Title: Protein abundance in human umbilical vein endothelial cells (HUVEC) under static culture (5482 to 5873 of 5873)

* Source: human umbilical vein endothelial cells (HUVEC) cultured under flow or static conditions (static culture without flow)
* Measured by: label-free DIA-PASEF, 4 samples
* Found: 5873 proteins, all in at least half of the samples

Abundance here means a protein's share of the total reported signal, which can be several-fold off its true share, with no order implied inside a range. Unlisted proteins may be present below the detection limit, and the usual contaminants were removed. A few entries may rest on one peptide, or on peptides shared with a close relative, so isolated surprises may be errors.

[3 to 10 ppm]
* ABL1 – Tyrosine-protein kinase ABL1
* ABLIM3 – Actin-binding LIM protein 3
* ACAD10 – Acyl-CoA dehydrogenase family member 10
* ACADS – Short-chain specific acyl-CoA dehydrogenase, mitochondrial
* ACBD5 – Acyl-CoA-binding domain-containing protein 5
* ACKR3 – Atypical chemokine receptor 3
* ACTA1 – Actin, alpha skeletal muscle
* ADARB1 – Double-stranded RNA-specific editase 1
* AFF4 – AF4/FMR2 family member 4
* ALAS1 – 5-aminolevulinate synthase, non-specific, mitochondrial
* ALS2 – Alsin
* ANAPC16 – Anaphase-promoting complex subunit 16
* AP4M1 – AP-4 complex subunit mu-1
* AP5Z1 – AP-5 complex subunit zeta-1
* APOD – Apolipoprotein D
* ARID1B – AT-rich interactive domain-containing protein 1B
* ARLN – Sarcoplasmic/endoplasmic reticulum calcium ATPase regulator ARLN
* ARMC10 – Armadillo repeat-containing protein 10
* ARNT – Aryl hydrocarbon receptor nuclear translocator
* ASB6 – Ankyrin repeat and SOCS box protein 6
* ASF1B – Histone chaperone ASF1B
* ASS1 – Argininosuccinate synthase
* ATF2 – Cyclic AMP-dependent transcription factor ATF-2
* ATF6B – Cyclic AMP-dependent transcription factor ATF-6 beta
* ATG2B – Autophagy-related protein 2 homolog B
* ATL2 – Atlastin-2
* ATRN – Attractin
* BICD1 – Protein bicaudal D homolog 1
* BLOC1S5 – Biogenesis of lysosome-related organelles complex 1 subunit 5
* BOD1 – Biorientation of chromosomes in cell division protein 1
* BRD2 – Bromodomain-containing protein 2
* BRD8 – Bromodomain-containing protein 8
* BRMS1L – Breast cancer metastasis-suppressor 1-like protein
* BSDC1 – BSD domain-containing protein 1
* C14orf119 – Uncharacterized protein C14orf119
* C17orf75 – Protein Njmu-R1
* C1QTNF6 – Complement C1q tumor necrosis factor-related protein 6
* C2orf49 – Ashwin
* CALCOCO2 – Calcium-binding and coiled-coil domain-containing protein 2
* CALHM5 – Calcium homeostasis modulator protein 5
* CBLB – E3 ubiquitin-protein ligase CBL-B
* CCDC167 – Coiled-coil domain-containing protein 167
* CCDC59 – Thyroid transcription factor 1-associated protein 26
* CCDC92 – Coiled-coil domain-containing protein 92
* CCDC97 – Coiled-coil domain-containing protein 97
* CCM2L – Cerebral cavernous malformations 2 protein-like
* CCND3 – G1/S-specific cyclin-D3
* CCNL2 – Cyclin-L2
* CCNT1 – Cyclin-T1
* CD276 – CD276 antigen
* CDK13 – Cyclin-dependent kinase 13
* CIC – Protein capicua homolog
* CKAP2 – Cytoskeleton-associated protein 2
* CLIC3 – Chloride intracellular channel protein 3
* CMTM8 – CKLF-like MARVEL transmembrane domain-containing protein 8
* CNOT4 – CCR4-NOT transcription complex subunit 4
* CORO1A – Coronin-1A
* COX16 – Cytochrome c oxidase assembly protein COX16 homolog, mitochondrial
* CREBBP – CREB-binding protein
* CTBS – Di-N-acetylchitobiase
* CXXC1 – CXXC-type zinc finger protein 1
* CYB5R2 – NADH-cytochrome b5 reductase 2
* CYP2U1 – Cytochrome P450 2U1
* DALRD3 – DALR anticodon-binding domain-containing protein 3
* DCBLD1 – Discoidin, CUB and LCCL domain-containing protein 1
* DHODH – Dihydroorotate dehydrogenase (quinone), mitochondrial
* DIAPH3 – Protein diaphanous homolog 3
* DICER1 – Endoribonuclease Dicer
* DPY19L3 – Protein C-mannosyl-transferase DPY19L3
* DSG4 – Desmoglein-4
* DTNA – Dystrobrevin alpha
* EBAG9 – Receptor-binding cancer antigen expressed on SiSo cells
* EHBP1L1 – EH domain-binding protein 1-like protein 1
* EHMT1 – Histone-lysine N-methyltransferase EHMT1
* EIF4EBP2 – Eukaryotic translation initiation factor 4E-binding protein 2
* EP400 – E1A-binding protein p400
* ERCC2 – General transcription and DNA repair factor IIH helicase subunit XPD
* ESM1 – Endothelial cell-specific molecule 1
* ETS1 – Protein C-ets-1
* EVA1B – Protein eva-1 homolog B
* F2R – Proteinase-activated receptor 1
* F2RL3 – Proteinase-activated receptor 4
* FAM171A2 – Protein FAM171A2
* FAS – Tumor necrosis factor receptor superfamily member 6
* FBXO4 – F-box only protein 4
* FBXW11 – F-box/WD repeat-containing protein 11
* FCF1 – rRNA-processing protein FCF1 homolog
* FIS1 – Mitochondrial fission 1 protein
* FOSL2 – Fos-related antigen 2
* GAB2 – GRB2-associated-binding protein 2
* GAS6 – Growth arrest-specific protein 6
* GCC1 – GRIP and coiled-coil domain-containing protein 1
* GCC2 – GRIP and coiled-coil domain-containing protein 2
* GOLM2 – Protein GOLM2
* GPAT3 – Glycerol-3-phosphate acyltransferase 3
* GPATCH4 – G patch domain-containing protein 4
* GPR180 – Integral membrane protein GPR180
* GTF2H3 – General transcription factor IIH subunit 3
* GTF2H5 – General transcription factor IIH subunit 5
* H1-0 – Histone H1.0
* HDAC10 – Polyamine deacetylase HDAC10
* HDDC3 – Guanosine-3',5'-bis(diphosphate) 3'-pyrophosphohydrolase MESH1
* HEATR5B – HEAT repeat-containing protein 5B
* HEG1 – Protein HEG homolog 1
* HELZ – Probable helicase with zinc finger domain
* HEMK2 – Methyltransferase HEMK2
* HEPHL1 – Ferroxidase HEPHL1
* HERC2 – E3 ubiquitin-protein ligase HERC2
* HOXA5 – Homeobox protein Hox-A5
* HSCB – Iron-sulfur cluster co-chaperone protein HscB
* HYCC1 – Hyccin
* IFT122 – Intraflagellar transport protein 122 homolog
* IFT20 – Intraflagellar transport protein 20 homolog
* IGSF8 – Immunoglobulin superfamily member 8
* IL3RA – Interleukin-3 receptor subunit alpha
* INPP1 – Inositol polyphosphate 1-phosphatase
* IRF6 – Interferon regulatory factor 6
* ITPR1 – Inositol 1,4,5-trisphosphate-gated calcium channel ITPR1
* KAT7 – Histone acetyltransferase KAT7
* KATNB1 – Katanin p80 WD40 repeat-containing subunit B1
* KCTD5 – BTB/POZ domain-containing protein KCTD5
* KDM4B – Lysine-specific demethylase 4B
* KIAA0513 – Uncharacterized protein KIAA0513
* KIF2C – Kinesin-like protein KIF2C
* KIF3B – Kinesin-like protein KIF3B
* KIFC1 – Kinesin-like protein KIFC1
* KLF13 – Krueppel-like factor 13
* LAPTM4A – Lysosomal-associated transmembrane protein 4A
* LDB2 – LIM domain-binding protein 2
* LRIG1 – Leucine-rich repeats and immunoglobulin-like domains protein 1
* LRP10 – Low-density lipoprotein receptor-related protein 10
* LRRC15 – Leucine-rich repeat-containing protein 15
* LY75 – Lymphocyte antigen 75
* LZTR1 – Leucine-zipper-like transcriptional regulator 1
* MACO1 – Macoilin
* MAN2C1 – Alpha-mannosidase 2C1
* MAP2K7 – Dual specificity mitogen-activated protein kinase kinase 7
* MAPKAP1 – Target of rapamycin complex 2 subunit MAPKAP1
* MED4 – Mediator of RNA polymerase II transcription subunit 4
* METTL16 – RNA N(6)-adenosine-methyltransferase METTL16
* METTL2B – tRNA N(3)-cytidine methyltransferase METTL2B
* MGAT4B – Alpha-1,3-mannosyl-glycoprotein 4-beta-N-acetylglucosaminyltransferase B
* MGAT5 – Alpha-1,6-mannosylglycoprotein 6-beta-N-acetylglucosaminyltransferase A
* MIB1 – E3 ubiquitin-protein ligase MIB1
* MICB – MHC class I polypeptide-related sequence B
* MLLT11 – Protein AF1q
* MOB3A – MOB kinase activator 3A
* MRPL32 – Large ribosomal subunit protein bL32m
* MRPS18C – Small ribosomal subunit protein bS18m
* MT2A – Metallothionein-2
* MTUS1 – Microtubule-associated tumor suppressor 1
* MTX3 – Metaxin-3
* MXRA7 – Matrix-remodeling-associated protein 7
* MYL3 – Myosin light chain 3
* NDEL1 – Nuclear distribution protein nudE-like 1
* NDFIP1 – NEDD4 family-interacting protein 1
* NEPRO – Nucleolus and neural progenitor protein
* NFXL1 – NF-X1-type zinc finger protein NFXL1
* NID2 – Nidogen-2
* NOM1 – Nucleolar MIF4G domain-containing protein 1
* NPDC1 – Neural proliferation differentiation and control protein 1
* NTHL1 – Endonuclease III-like protein 1
* NTMT1 – N-terminal Xaa-Pro-Lys N-methyltransferase 1
* OCC1 – Overexpressed in colon carcinoma 1 protein
* ORAI1 – Calcium release-activated calcium channel protein 1
* OSBPL11 – Oxysterol-binding protein-related protein 11
* PANK2 – Pantothenate kinase 2, mitochondrial
* PCDH7 – Protocadherin-7
* PDE8A – High affinity cAMP-specific and IBMX-insensitive 3',5'-cyclic phosphodiesterase 8A
* PGF – Placenta growth factor
* PHF14 – PHD finger protein 14
* PHF23 – PHD finger protein 23
* PHLDA3 – Pleckstrin homology-like domain family A member 3
* PLCL1 – Inactive phospholipase C-like protein 1
* PLEKHF1 – Pleckstrin homology domain-containing family F member 1
* PLEKHF2 – Pleckstrin homology domain-containing family F member 2
* PLK1 – Serine/threonine-protein kinase PLK1
* PMF1 – Polyamine-modulated factor 1
* PMS2 – Mismatch repair endonuclease PMS2
* POP4 – Ribonuclease P protein subunit p29
* PPP2R5B – Serine/threonine-protein phosphatase 2A 56 kDa regulatory subunit beta isoform
* PRKRIP1 – PRKR-interacting protein 1
* PRPF18 – Pre-mRNA-splicing factor 18
* PRUNE2 – Protein prune homolog 2
* PTDSS1 – Phosphatidylserine synthase 1
* PTEN – Phosphatidylinositol 3,4,5-trisphosphate 3-phosphatase and dual-specificity protein phosphatase PTEN
* PTGS2 – Prostaglandin G/H synthase 2
* PTPRG – Receptor-type tyrosine-protein phosphatase gamma
* PTTG1IP – Pituitary tumor-transforming gene 1 protein-interacting protein
* RAB3C – Ras-related protein Rab-3C
* RALBP1 – RalA-binding protein 1
* RBMX2 – RNA-binding motif protein, X-linked 2
* RBSN – Rabenosyn-5
* REPIN1 – DNA-binding protein REPIN1
* RFX1 – MHC class II regulatory factor RFX1
* RGN – Regucalcin
* RGP1 – RAB6A-GEF complex partner protein 2
* RHBDD1 – Rhomboid-related protein 4
* RHBDF1 – Inactive rhomboid protein 1
* RIF1 – Telomere-associated protein RIF1
* RIMOC1 – RAB7A-interacting MON1-CCZ1 complex subunit 1
* RNF115 – E3 ubiquitin-protein ligase RNF115
* RNF121 – E3 ubiquitin ligase RNF121
* RNF13 – E3 ubiquitin-protein ligase RNF13
* RNF146 – E3 ubiquitin-protein ligase RNF146
* RNF5 – E3 ubiquitin-protein ligase RNF5
* RNF7 – RING-box protein 2
* RPS6KA1 – Ribosomal protein S6 kinase alpha-1
* RTF2 – Replication termination factor 2
* S100A3 – Protein S100-A3
* SAMD9 – Sterile alpha motif domain-containing protein 9
* SAMD9L – Sterile alpha motif domain-containing protein 9-like
* SCD – Stearoyl-CoA desaturase
* SDR39U1 – Epimerase family protein SDR39U1
* SDSL – Serine dehydratase-like
* SERPINB2 – Plasminogen activator inhibitor 2
* SESTD1 – SEC14 domain and spectrin repeat-containing protein 1
* SH3BP5 – SH3 domain-binding protein 5
* SIGIRR – Single Ig IL-1-related receptor
* SLC12A6 – Solute carrier family 12 member 6
* SLC25A15 – Mitochondrial ornithine transporter 1
* SLC2A10 – Solute carrier family 2, facilitated glucose transporter member 10
* SLC35E1 – Solute carrier family 35 member E1
* SLC35E4 – Solute carrier family 35 member E4
* SLC35F6 – Solute carrier family 35 member F6
* SLC41A3 – Solute carrier family 41 member 3
* SLC4A2 – Anion exchange protein 2
* SLC7A11 – Cystine/glutamate transporter
* SLCO2A1 – Solute carrier organic anion transporter family member 2A1
* SMG5 – Nonsense-mediated mRNA decay factor SMG5
* SNX16 – Sorting nexin-16
* SOS1 – Son of sevenless homolog 1
* SPG7 – Mitochondrial inner membrane m-AAA protease component paraplegin
* SRSF8 – Serine/arginine-rich splicing factor 8
* ST6GALNAC4 – Alpha-N-acetyl-neuraminyl-2,3-beta-galactosyl-1,3-N-acetyl-galactosaminide alpha-2,6-sialyltransferase
* STC1 – Stanniocalcin-1
* STIM2 – Stromal interaction molecule 2
* STK11IP – Serine/threonine-protein kinase 11-interacting protein
* STK39 – STE20/SPS1-related proline-alanine-rich protein kinase
* STON1 – Stonin-1
* STRADA – STE20-related kinase adapter protein alpha
* STX2 – Syntaxin-2
* SUDS3 – Sin3 histone deacetylase corepressor complex component SDS3
* SULF2 – Extracellular sulfatase Sulf-2
* SUSD5 – Sushi domain-containing protein 5
* SUSD6 – Sushi domain-containing protein 6
* SUZ12 – Polycomb protein SUZ12
* SYNC – Syncoilin
* SYT11 – Synaptotagmin-11
* TAB2 – TGF-beta-activated kinase 1 and MAP3K7-binding protein 2
* TAF6 – Transcription initiation factor TFIID subunit 6
* TANK – TRAF family member-associated NF-kappa-B activator
* TAPBPL – Tapasin-related protein
* TCEAL6/TCEAL3 – Transcription elongation factor A protein-like 6
* TCF12 – Transcription factor 12
* TCTN3 – Tectonic-3
* TFDP1 – Transcription factor Dp-1
* TGOLN2 – Trans-Golgi network integral membrane protein 2
* THNSL1 – Threonine synthase-like 1
* TK1 – Thymidine kinase, cytosolic
* TLE5 – TLE family member 5
* TM6SF1 – Transmembrane 6 superfamily member 1
* TMEM101 – Transmembrane protein 101
* TMEM51 – Transmembrane protein 51
* TMOD1 – Tropomodulin-1
* TNFAIP2 – Tumor necrosis factor alpha-induced protein 2
* TNS3 – Tensin-3
* TP53BP2 – Apoptosis-stimulating of p53 protein 2
* TPPP3 – Tubulin polymerization-promoting protein family member 3
* TRAF7 – E3 ubiquitin-protein ligase TRAF7
* TRIM13 – E3 ubiquitin-protein ligase TRIM13
* TRMT10A – tRNA methyltransferase 10 homolog A
* TSC1 – Hamartin
* TSC2 – Tuberin
* TSPAN14 – Tetraspanin-14
* TSPYL1 – Testis-specific Y-encoded-like protein 1
* TUBGCP6 – Gamma-tubulin complex component 6
* TXNDC11 – Thioredoxin domain-containing protein 11
* UBAP1 – Ubiquitin-associated protein 1
* UBB/UBC – Polyubiquitin-B
* UBE2C – Ubiquitin-conjugating enzyme E2 C
* UBE2F – NEDD8-conjugating enzyme UBE2F
* UBL3 – Ubiquitin-like protein 3
* UHRF1 – E3 ubiquitin-protein ligase UHRF1
* ULK3 – Serine/threonine-protein kinase ULK3
* USP16 – Ubiquitin carboxyl-terminal hydrolase 16
* VEZT – Vezatin
* VRK2 – Serine/threonine-protein kinase VRK2
* WDHD1 – WD repeat and HMG-box DNA-binding protein 1
* WDR7 – WD repeat-containing protein 7
* WDR91 – WD repeat-containing protein 91
* YRDC – Threonylcarbamoyl-AMP synthase
* ZC3H13 – Zinc finger CCCH domain-containing protein 13
* ZMAT3 – Zinc finger matrin-type protein 3
* ZNF574 – Zinc finger protein 574
* ZNF579 – Zinc finger protein 579
* ZNF593 – Zinc finger protein 593
* ZNF800 – Zinc finger protein 800

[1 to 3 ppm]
* ADAM19 – Disintegrin and metalloproteinase domain-containing protein 19
* ADAMTS1 – A disintegrin and metalloproteinase with thrombospondin motifs 1
* ALPL – Alkaline phosphatase, tissue-nonspecific isozyme
* AMD1 – S-adenosylmethionine decarboxylase proenzyme
* AQP3 – Aquaporin-3
* ARHGAP27 – Rho GTPase-activating protein 27
* ASNS – Asparagine synthetase [glutamine-hydrolyzing]
* ATP13A2 – Polyamine-transporting ATPase 13A2
* BMP6 – Bone morphogenetic protein 6
* BNIP3L – BCL2/adenovirus E1B 19 kDa protein-interacting protein 3-like
* C1orf174 – UPF0688 protein C1orf174
* CALHM4 – Calcium homeostasis modulator protein 4
* CAMSAP1 – Calmodulin-regulated spectrin-associated protein 1
* CCNDBP1 – Cyclin-D1-binding protein 1
* CD34 – Hematopoietic progenitor cell antigen CD34
* CDR2 – Cerebellar degeneration-related protein 2
* CMKLR1 – Chemerin-like receptor 1
* CTSO – Cathepsin O
* CYFIP2 – Cytoplasmic FMR1-interacting protein 2
* CYP1B1 – Cytochrome P450 1B1
* DIXDC1 – Dixin
* EPHX4 – Epoxide hydrolase 4
* FBLN2 – Fibulin-2
* FBXO11 – F-box only protein 11
* GINS3 – DNA replication complex GINS protein PSF3
* GON7 – EKC/KEOPS complex subunit GON7
* GPNMB – Transmembrane glycoprotein NMB
* H2AC4/H2AC25/H2AC6 – Histone H2A type 1-B/E
* H3-3A – Histone H3.3
* H3C1 – Histone H3.1
* HAUS2 – HAUS augmin-like complex subunit 2
* HAUS4 – HAUS augmin-like complex subunit 4
* HERC1 – Probable E3 ubiquitin-protein ligase HERC1
* HMCES – Abasic site processing protein HMCES
* HMGN4 – High mobility group nucleosome-binding domain-containing protein 4
* KDELR1 – ER lumen protein-retaining receptor 1
* KLF4 – Krueppel-like factor 4
* LEPROT – Leptin receptor gene-related protein
* LGALS7 – Galectin-7
* LRP5 – Low-density lipoprotein receptor-related protein 5
* LTBP3 – Latent-transforming growth factor beta-binding protein 3
* LYG2 – Lysozyme g-like protein 2
* MCUR1 – Mitochondrial calcium uniporter regulator 1
* MED28 – Mediator of RNA polymerase II transcription subunit 28
* MFSD14B – Hippocampus abundant transcript-like protein 1
* MFSD8 – Major facilitator superfamily domain-containing protein 8
* MTIF3 – Translation initiation factor IF-3, mitochondrial
* MYH6 – Myosin-6
* MYH7 – Myosin-7
* NAF1 – H/ACA ribonucleoprotein complex non-core subunit NAF1
* NCOR2 – Nuclear receptor corepressor 2
* NDFIP2 – NEDD4 family-interacting protein 2
* NEFL – Neurofilament light polypeptide
* NEU2 – Sialidase-2
* PDK2 – [Pyruvate dehydrogenase (acetyl-transferring)] kinase isozyme 2, mitochondrial
* PEX10 – Peroxisome biogenesis factor 10
* PGAP6 – Post-GPI attachment to proteins factor 6
* PI16 – Peptidase inhibitor 16
* PKP1 – Plakophilin-1
* PLEKHB2 – Pleckstrin homology domain-containing family B member 2
* PLEKHG1 – Pleckstrin homology domain-containing family G member 1
* POLR2I – DNA-directed RNA polymerase II subunit RPB9
* RAB30 – Ras-related protein Rab-30
* RAB6C – Ras-related protein Rab-6C
* RASA4B/RASA4 – Ras GTPase-activating protein 4B
* RIC1 – Guanine nucleotide exchange factor subunit RIC1
* RNASE1 – Ribonuclease pancreatic
* S100A14 – Protein S100-A14
* SDCCAG8 – Serologically defined colon cancer antigen 8
* SENP8 – Sentrin-specific protease 8
* SERPINB5 – Serpin B5
* SFN – 14-3-3 protein sigma
* ST6GAL1 – Beta-galactoside alpha-2,6-sialyltransferase 1
* STARD10 – START domain-containing protein 10
* SVBP – Small vasohibin-binding protein
* TBPL1 – TATA box-binding protein-like 1
* TECPR1 – Tectonin beta-propeller repeat-containing protein 1
* THBD – Thrombomodulin
* TIMM10B – Mitochondrial import inner membrane translocase subunit Tim10 B
* TMEM50B – Transmembrane protein 50B
* TRIM24 – Transcription intermediary factor 1-alpha
* UBE2S – Ubiquitin-conjugating enzyme E2 S
* USP32 – Ubiquitin carboxyl-terminal hydrolase 32
* VAMP4 – Vesicle-associated membrane protein 4
* VHL – von Hippel-Lindau disease tumor suppressor
* VSIG8 – V-set and immunoglobulin domain-containing protein 8
* WAC – WW domain-containing adapter protein with coiled-coil
* ZFAND1 – AN1-type zinc finger protein 1
* ZNF330 – Zinc finger protein 330
* ZNHIT6 – Box C/D snoRNA protein 1

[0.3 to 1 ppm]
* CDKN2AIPNL – CDKN2AIP N-terminal-like protein
* DYNLT3 – Dynein light chain Tctex-type 3
* INPP5A – Inositol polyphosphate-5-phosphatase A
* KDM4A – Lysine-specific demethylase 4A